hemE, Uroporphyrinogen decarboxylase, Pseudomonas aeruginosa

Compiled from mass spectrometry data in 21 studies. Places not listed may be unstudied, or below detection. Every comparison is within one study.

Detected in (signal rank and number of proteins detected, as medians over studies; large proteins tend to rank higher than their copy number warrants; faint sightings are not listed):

  cultured cells (Pseudomonas aeruginosa with Pseudomonas phage WCHPA-P1)	#400 of 3400 (1 study)
  pellicle biofilm	#610 of 1800 (1 study)
  intracellular in epithelial cells (Pseudomonas aeruginosa with Homo sapiens)	#1200 of 4200 (1 study)
  cultured cells (Pseudomonas aeruginosa with Pseudomonas phage phiKZ)	#1000 of 3000 (2 studies)
  cultured cells	#1000 of 2800 (17 studies, middle half 900 to 1200)

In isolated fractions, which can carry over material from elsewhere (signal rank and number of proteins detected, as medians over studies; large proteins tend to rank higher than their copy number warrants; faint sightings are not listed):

  cultured cells, soluble fraction	#540 of 2200 (1 study)
  cultured cells, membranes	#970 of 3600 (1 study)

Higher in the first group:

  nutrient-replete growth vs 48 h nitrogen starvation [Pseudomonas aeruginosa UCBPP-PA14 cells in MOPS minimal medium]: 2.3× (n=4)